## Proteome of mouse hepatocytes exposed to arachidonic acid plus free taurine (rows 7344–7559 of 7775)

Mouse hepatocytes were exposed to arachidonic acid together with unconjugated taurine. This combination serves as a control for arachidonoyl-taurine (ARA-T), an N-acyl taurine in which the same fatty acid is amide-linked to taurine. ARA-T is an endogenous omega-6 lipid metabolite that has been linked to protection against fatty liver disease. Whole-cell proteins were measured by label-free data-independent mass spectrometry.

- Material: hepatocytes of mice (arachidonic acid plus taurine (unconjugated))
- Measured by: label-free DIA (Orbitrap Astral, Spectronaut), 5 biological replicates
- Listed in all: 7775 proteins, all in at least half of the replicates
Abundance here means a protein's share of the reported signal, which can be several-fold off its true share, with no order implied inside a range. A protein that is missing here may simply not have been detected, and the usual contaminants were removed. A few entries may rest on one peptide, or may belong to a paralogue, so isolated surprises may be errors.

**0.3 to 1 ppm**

| gene | protein |
| --- | --- |
| Adamts4 | A disintegrin and metalloproteinase with thrombospondin motifs 4 |
| Agpat4 | 1-acyl-sn-glycerol-3-phosphate acyltransferase delta |
| Akirin2 | Akirin-2 |
| Amotl2 | Angiomotin-like protein 2 |
| Ap1ar | AP1AR |
| Ap5s1 | AP-5 complex subunit sigma-1 |
| Apc | Adenomatous polyposis coli protein |
| Arhgap24 | Rho GTPase-activating protein 24 |
| Arhgef2 | Rho guanine nucleotide exchange factor 2 |
| Arl4d | ADP-ribosylation factor-like protein 4D |
| Art4 | Ecto-ADP-ribosyltransferase 4 |
| Atf6b | Cyclic AMP-dependent transcription factor ATF-6 beta |
| Atxn3 | Ataxin-3 |
| Bcl6 | B-cell lymphoma 6 protein homolog |
| Bin2 | Bridging integrator 2 |
| C1qc | Complement C1q subcomponent subunit C |
| Cadm3 | Cell adhesion molecule 3 |
| Calcoco1 | Calcium-binding and coiled-coil domain-containing protein 1 |
| Ccdc174 | Coiled-coil domain-containing protein 174 |
| Ccdc91 | Coiled-coil domain-containing protein 91 |
| Cdhr5 | Cadherin-related family member 5 |
| Cdk2ap1 | Cyclin-dependent kinase 2-associated protein 1 |
| Cdkn2c | Cyclin-dependent kinase 4 inhibitor C |
| Cdt1 | DNA replication factor Cdt1 |
| Cebpd | CCAAT/enhancer-binding protein delta |
| Cfap410 | Cilia- and flagella-associated protein 410 |
| Cntrob | Centrobin |
| Cop1 | E3 ubiquitin-protein ligase COP1 |
| Cops9 | COP9 signalosome complex subunit 9 |
| Crcp | DNA-directed RNA polymerase III subunit RPC9 |
| Cry1 | Cryptochrome-1 |
| Cry2 | Cryptochrome-2 |
| Crybg3 | Beta/gamma crystallin domain-containing protein 3 |
| Ctbp2 | C-terminal-binding protein 2 |
| Ctnnal1 | Alpha-catulin |
| Cyrib | CYFIP-related Rac1 interactor B |
| Ddhd2 | Triacylglycerol hydrolase DDHD2 |
| Ddx55 | ATP-dependent RNA helicase DDX55 |
| Dgcr2 | Integral membrane protein DGCR2/IDD |
| Dgkq | Diacylglycerol kinase theta |
| Dnmt3a | DNA (cytosine-5)-methyltransferase 3A |
| Dohh | Deoxyhypusine hydroxylase |
| Dph3 | Diphthamide biosynthesis protein 3 |
| Dusp14 | Dual specificity protein phosphatase 14 |
| Dvl2 | Segment polarity protein dishevelled homolog DVL-2 |
| Ecd | Protein ecdysoneless homolog |
| Ercc4 | DNA repair endonuclease XPF |
| Ercc6 | DNA excision repair protein ERCC-6 |
| Esrrg | Estrogen-related receptor gamma |
| Ess2 | Splicing factor ESS-2 homolog |
| Ets1 | Protein C-ets-1 |
| Fads3 | Fatty acid desaturase 3 |
| Fam120b | Constitutive coactivator of peroxisome proliferator-activated receptor gamma |
| Fam135a | Protein FAM135A |
| Fam174a | Membrane protein FAM174A |
| Fam76b | Protein FAM76B |
| Fcgr4 | Low affinity immunoglobulin gamma Fc region receptor III-A |
| Fchsd2 | F-BAR and double SH3 domains protein 2 |
| Fgd5 | FYVE, RhoGEF and PH domain-containing protein 5 |
| Fhl1 | Four and a half LIM domains protein 1 |
| Fmnl3 | Formin-like protein 3 |
| Fut11 | GDP-fucose protein O-fucosyltransferase 4 |
| Galnt10 | Polypeptide N-acetylgalactosaminyltransferase 10 |
| Gas6 | Growth arrest-specific protein 6 |
| Gemin7 | Gem-associated protein 7 |
| Gjb2 | Gap junction beta-2 protein |
| Glipr2 | Golgi-associated plant pathogenesis-related protein 1 |
| Gm11437 | Uncharacterized protein C17orf78 homolog |
| Gng7 | Guanine nucleotide-binding protein G(I)/G(S)/G(O) subunit gamma-7 |
| Gpatch2 | G patch domain-containing protein 2 |
| Gpn3 | GPN-loop GTPase 3 |
| Gprc5a | Retinoic acid-induced protein 3 |
| Haus4 | HAUS augmin-like complex subunit 4 |
| Heatr6 | HEAT repeat-containing protein 6 |
| Hps4 | BLOC-3 complex member HPS4 |
| Hus1 | Checkpoint protein HUS1 |
| Ice2 | Little elongation complex subunit 2 |
| Ift27 | Intraflagellar transport protein 27 homolog |
| Ighmbp2 | DNA-binding protein SMUBP-2 |
| Ikbip | Inhibitor of nuclear factor kappa-B kinase-interacting protein |
| Il15ra | Interleukin-15 receptor subunit alpha |
| Il22ra1 | Interleukin-22 receptor subunit alpha-1 |
| Irak1 | Interleukin-1 receptor-associated kinase 1 |
| Isyna1 | Inositol-3-phosphate synthase 1 |
| Itfg2 | KICSTOR complex protein ITFG2 |
| Jam2 | Junctional adhesion molecule B |
| Josd2 | Josephin-2 |
| Jpt1 | Jupiter microtubule associated homolog 1 |
| Kat6a | Histone acetyltransferase KAT6A |
| Kbtbd7 | Kelch repeat and BTB (POZ) domain containing 7 |
| Kcmf1 | E3 ubiquitin-protein ligase KCMF1 |
| Kif3a | Kinesin-like protein KIF3A |
| Klf16 | Krueppel-like factor 16 |
| Klhdc4 | Kelch domain-containing protein 4 |
| Klhl7 | Kelch-like protein 7 |
| Leprotl1 | Leptin receptor overlapping transcript-like 1 |
| Lpin1 | Phosphatidate phosphatase LPIN1 |
| Macir | Macrophage immunometabolism regulator |
| Map4k4 | Mitogen-activated protein kinase kinase kinase kinase 4 |
| Mcm2 | DNA replication licensing factor MCM2 |
| Med26 | Mediator of RNA polymerase II transcription subunit 26 |
| Mef2d | Myocyte-specific enhancer factor 2D |
| Mest | Mesoderm-specific transcript protein |
| Mfge8 | Lactadherin |
| Mfsd9 | Major facilitator superfamily domain-containing protein 9 |
| Micu3 | Calcium uptake protein 3, mitochondrial |
| Mindy2 | Ubiquitin carboxyl-terminal hydrolase MINDY-2 |
| Mllt10 | Protein AF-10 |
| Morc4 | MORC family CW-type zinc finger protein 4 |
| Mplkip | M-phase-specific PLK1-interacting protein |
| Mrap | Melanocortin-2 receptor accessory protein |
| Naa80 | N-alpha-acetyltransferase 80 |
| Narf | Nuclear prelamin A recognition factor |
| Nbeal2 | Neurobeachin-like protein 2 |
| Ncdn | Neurochondrin |
| Nckap1l | Nck-associated protein 1-like |
| Ndst2 | Bifunctional heparan sulfate N-deacetylase/N-sulfotransferase 2 |
| Nectin3 | Nectin-3 |
| Nek6 | Serine/threonine-protein kinase Nek6 |
| Nfatc1 | Nuclear factor of activated T-cells, cytoplasmic 1 |
| Nhej1 | Non-homologous end-joining factor 1 |
| Nhlrc1 | E3 ubiquitin-protein ligase NHLRC1 |
| Nipa2 | Magnesium transporter NIPA2 |
| Nos3 | Nitric oxide synthase 3 |
| Nr1h3 | Oxysterols receptor LXR-alpha |
| Nrde2 | Nuclear exosome regulator NRDE2 |
| Nudcd3 | NudC domain-containing protein 3 |
| Nus1 | Dehydrodolichyl diphosphate synthase complex subunit Nus1 |
| Oas3 | 2'-5'-oligoadenylate synthase 3 |
| Ogfod2 | 2-oxoglutarate and iron-dependent oxygenase domain-containing protein 2 |
| Or8b12b | Olfactory receptor |
| Orc4 | Origin recognition complex subunit 4 |
| Pan2 | PAN2-PAN3 deadenylation complex catalytic subunit Pan2 |
| Pbx2 | Pre-B-cell leukemia transcription factor 2 |
| Pcgf6 | Polycomb group RING finger protein 6 |
| Pfdn4 | Prefoldin subunit 4 |
| Pfn2 | Profilin-2 |
| Phf23 | PHD finger protein 23 |
| Phip | PH-interacting protein |
| Phospho1 | Phosphoethanolamine/phosphocholine phosphatase |
| Pmaip1 | Phorbol-12-myristate-13-acetate-induced protein 1 |
| Polr2m | DNA-directed RNA polymerase II subunit GRINL1A |
| Ppp4r3b | Serine/threonine-protein phosphatase 4 regulatory subunit 3B |
| Prdm10 | PR domain zinc finger protein 10 |
| Prelid2 | PRELI domain-containing protein 2 |
| Prkab2 | 5'-AMP-activated protein kinase subunit beta-2 |
| Prkcz | Protein kinase C zeta type |
| Q8BGN9 | Required for drug-induced death protein 1 |
| Q8C5K5 | Uncharacterized protein CXorf38 homolog |
| Rad18 | E3 ubiquitin-protein ligase RAD18 |
| Rad9a | Cell cycle checkpoint control protein RAD9A |
| Rapgef6 | Rap guanine nucleotide exchange factor (GEF) 6 |
| Retn | Resistin |
| Rexo1 | RNA exonuclease 1 homolog |
| Rftn1 | Raftlin |
| Rhbdd3 | Rhomboid domain-containing protein 3 |
| Ripk2 | Receptor-interacting serine/threonine-protein kinase 2 |
| Rlim | E3 ubiquitin-protein ligase RLIM |
| Rnasek | Ribonuclease kappa |
| Rnf26 | E3 ubiquitin-protein ligase RNF26 |
| Rnf6 | E3 ubiquitin-protein ligase RNF6 |
| RO60 | RNA-binding protein Ro60 |
| Runx1 | Runt-related transcription factor 1 |
| Rwdd2b | RWD domain-containing protein 2B |
| Rxrb | Retinoic acid receptor RXR-beta |
| Rybp | RING1 and YY1-binding protein |
| S1pr2 | Sphingosine 1-phosphate receptor 2 |
| Samd1 | Sterile alpha motif domain-containing protein 1 |
| Sap30 | Histone deacetylase complex subunit SAP30 |
| Serpina3f | Serine protease inhibitor A3F |
| Sharpin | Sharpin |
| Siglec12 | Sialic acid-binding Ig-like lectin 12 |
| Sinhcaf | SIN3-HDAC complex-associated factor |
| Slc15a3 | Solute carrier family 15 member 3 |
| Slc22a15 | Solute carrier family 22 member 15 |
| Slc25a14 | Brain mitochondrial carrier protein 1 |
| Slc29a2 | Equilibrative nucleoside transporter 2 |
| Slc35e2a | Solute carrier family 35 member E2A |
| Smarcad1 | SWI/SNF-related matrix-associated actin-dependent regulator of chromatin subfamily A containing DEAD/H box 1 |
| Snx11 | Sorting nexin-11 |
| Spata13 | Spermatogenesis-associated protein 13 |
| St6galnac4 | Alpha-N-acetyl-neuraminyl-2,3-beta-galactosyl-1,3-N-acetyl-galactosaminide alpha-2,6-sialyltransferase |
| Stx3 | Syntaxin-3 |
| Sumo3 | Small ubiquitin-related modifier 3 |
| Supt7l | STAGA complex 65 subunit gamma |
| Sytl4 | Synaptotagmin-like protein 4 |
| Tango6 | Transport and Golgi organization protein 6 homolog |
| Tbc1d1 | TBC1 domain family member 1 |
| Tgif1 | Homeobox protein TGIF1 |
| Thada | tRNA (32-2'-O)-methyltransferase regulator THADA |
| Tle4 | Transducin-like enhancer protein 4 |
| Tmem50b | Transmembrane protein 50B |
| Tmsb15a | Thymosin beta 15a |
| Tnfrsf1a | Tumor necrosis factor receptor superfamily member 1A |
| Traf4 | TNF receptor-associated factor 4 |
| Trim2 | Tripartite motif-containing protein 2 |
| Trim65 | E3 ubiquitin-protein ligase TRIM65 |
| Tsc22d1 | TSC22 domain family protein 1 |
| Tspan33 | Tetraspanin-33 |
| Ttc32 | Tetratricopeptide repeat protein 32 |
| Txnl4b | Thioredoxin-like protein 4B |
| Uchl1 | Ubiquitin carboxyl-terminal hydrolase isozyme L1 |
| Usp12 | Ubiquitin carboxyl-terminal hydrolase 12 |
| Usp45 | Ubiquitin carboxyl-terminal hydrolase 45 |
| Vangl1 | Vang-like protein 1 |
| Whr1 | Winged helix repair factor 1 |
| Wwc2 | Protein WWC2 |
| Xiap | E3 ubiquitin-protein ligase XIAP |
| Yju2b | Probable splicing factor YJU2B |
| Zc3h8 | Zinc finger CCCH domain-containing protein 8 |
| Zfp36l2 | mRNA decay activator protein ZFP36L2 |
| Zfp62 | Zinc finger protein 62 |
| Zfp869 | Zinc finger protein 869 |
| Znf131 | Zinc finger protein 131 |
| Znf263 | Zinc finger protein 263 |
| Znf691 | Zinc finger protein 691 |